== Proteins in the polymeric IgA1 size-exclusion fraction of jacalin-purified human serum ==

Serum proteins that bound the O-glycan-binding lectin jacalin were separated by size-exclusion chromatography. The intermediate fraction, expected to contain polymeric IgA1, was analysed. Donors included people with IgA nephropathy and healthy controls.

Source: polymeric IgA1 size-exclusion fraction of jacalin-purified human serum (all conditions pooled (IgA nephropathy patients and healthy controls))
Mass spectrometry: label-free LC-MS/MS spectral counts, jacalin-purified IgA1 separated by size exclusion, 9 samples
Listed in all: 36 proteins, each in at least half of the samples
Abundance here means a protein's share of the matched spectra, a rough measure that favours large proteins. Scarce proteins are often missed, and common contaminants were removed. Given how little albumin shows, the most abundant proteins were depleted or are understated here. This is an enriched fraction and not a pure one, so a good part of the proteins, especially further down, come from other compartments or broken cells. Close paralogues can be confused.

1. APOB, Apolipoprotein B-100: 130000 ppm, annotated in: cytoplasm and secreted
2. IGHA1, Immunoglobulin heavy constant alpha 1: 120000 ppm, annotated in: secreted and cell membrane
3. ALB, Albumin: 110000 ppm, annotated in: secreted
4. FN1, Fibronectin: 93000 ppm, annotated in: secreted and extracellular space
5. A2M, Alpha-2-macroglobulin: 75000 ppm, annotated in: secreted
6. HP, Haptoglobin: 53000 ppm, annotated in: secreted
7. IGHM, Immunoglobulin heavy constant mu: 46000 ppm, annotated in: secreted and cell membrane
8. APOA1, Apolipoprotein A-I: 45000 ppm, annotated in: secreted
9. IGKC, Immunoglobulin kappa constant: 44000 ppm, annotated in: secreted and cell membrane
10. IGLC2/IGLC3, Immunoglobulin lambda constant 2: 38000 ppm, annotated in: secreted and cell membrane
11. APOE, Apolipoprotein E: 34000 ppm, annotated in: secreted and extracellular space
12. ITIH2, Inter-alpha-trypsin inhibitor heavy chain H2: 33000 ppm, annotated in: secreted
13. C1S, Complement C1s subcomponent: 26000 ppm, annotated in: secreted and cell surface
14. C3, Complement C3: 20000 ppm, annotated in: secreted and cell surface
15. JCHAIN, Immunoglobulin J chain: 18000 ppm, annotated in: secreted
16. CLU, Clusterin: 15000 ppm, annotated in: secreted and cytoplasm
17. APOC3, Apolipoprotein C-III: 11000 ppm, annotated in: secreted
18. ITIH1, Inter-alpha-trypsin inhibitor heavy chain H1: 10000 ppm, annotated in: secreted
19. C1R, Complement C1r subcomponent: 9400 ppm, annotated in: secreted and cell surface
20. HPR, Haptoglobin-related protein: 8400 ppm, annotated in: secreted
21. VTN, Vitronectin: 5700 ppm, annotated in: secreted and extracellular space
22. CFH, Complement factor H: 5500 ppm, annotated in: secreted
23. P0DOX3, Immunoglobulin delta heavy chain: 5100 ppm, annotated in: secreted and cell membrane
24. C4BPA, C4b-binding protein alpha chain: 4900 ppm, annotated in: secreted
25. APOA2, Apolipoprotein A-II: 4600 ppm, annotated in: secreted
26. GP1BA, Platelet glycoprotein Ib alpha chain: 4500 ppm, annotated in: membrane
27. IGHA2, Immunoglobulin heavy constant alpha 2: 3400 ppm, annotated in: secreted and cell membrane
28. LPA, Apolipoprotein(a): 3200 ppm
29. APOL1, Apolipoprotein L1: 2700 ppm, annotated in: secreted
30. C4A/C4B, Complement C4-A: 2700 ppm, annotated in: secreted and synapse
31. IGKV2-28/IGKV2-40/IGKV2D-40/…, Immunoglobulin kappa variable 2-28: 2400 ppm, annotated in: secreted and cell membrane
32. FCN3, Ficolin-3: 1800 ppm, annotated in: secreted
33. AMBP, Protein AMBP: 1200 ppm, annotated in: secreted and endoplasmic reticulum
34. SERPINC1, Antithrombin-III: 590 ppm, annotated in: secreted and extracellular space
35. ITIH4, Inter-alpha-trypsin inhibitor heavy chain H4: 470 ppm, annotated in: secreted
36. CD5L, CD5 antigen-like: 410 ppm, annotated in: secreted and cytoplasm

Apolipoprotein B-100, IgM heavy chain, alpha-2-macroglobulin, fibronectin and the C1r and C1s subunits of complement C1 sit alongside IgA1 and J chain. These large serum particles and complexes co-elute by size, so their presence does not by itself show binding to IgA1.